**Mouse spleen metabolites 24 hours after cecal ligation and puncture versus sham surgery, with serine gavage (negative-mode LC-MS)**

Cecal ligation and puncture (CLP) induces polymicrobial peritonitis and is a common mouse model of sepsis; sham animals undergo the same surgery without cecal injury. All mice received saline and imipenem/cilastatin. In this comparison both groups were gavaged with unlabelled L-serine at 6 and 18 hours. Spleens were harvested after PBS perfusion at 24 hours and analysed by reversed-phase LC-MS in negative ion mode.

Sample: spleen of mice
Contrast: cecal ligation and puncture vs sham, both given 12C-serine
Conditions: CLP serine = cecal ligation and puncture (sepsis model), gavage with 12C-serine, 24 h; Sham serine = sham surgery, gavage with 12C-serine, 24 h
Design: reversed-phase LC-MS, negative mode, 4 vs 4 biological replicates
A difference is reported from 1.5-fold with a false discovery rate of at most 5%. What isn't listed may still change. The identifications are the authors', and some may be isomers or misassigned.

Of 65 compounds compared, 5 were higher and 3 lower in “CLP serine” than in “Sham serine”.

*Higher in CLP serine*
molecule,factor,consistent replicates,q
Itaconic acid,21-fold,4/4,0.0004
2-Hydroxybutyric acid or 3-Hydroxybutyric acid,9.7-fold,4/4,5e-06
Allantoin,3.3-fold,4/4,0.03
2-Aminoadipic acid,1.8-fold,4/4,0.03
Deoxyuridine,1.8-fold,4/4,0.03

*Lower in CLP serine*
molecule,factor,consistent replicates,q
Lactic acid,2.5-fold,4/4,0.03
Aspartic acid,1.6-fold,4/4,0.001
Asparagine,1.6-fold,4/4,0.001

Itaconic acid, an immunometabolite produced by activated macrophages, rises most strongly. Hydroxybutyric acid also rises, though the 2- and 3-isomers were not separated and only 3-hydroxybutyrate is a ketone body; allantoin, an oxidation product of uric acid, is higher as well. Lactate, aspartate and asparagine are lower; the severity of CLP varies between animals, so individual responses differ.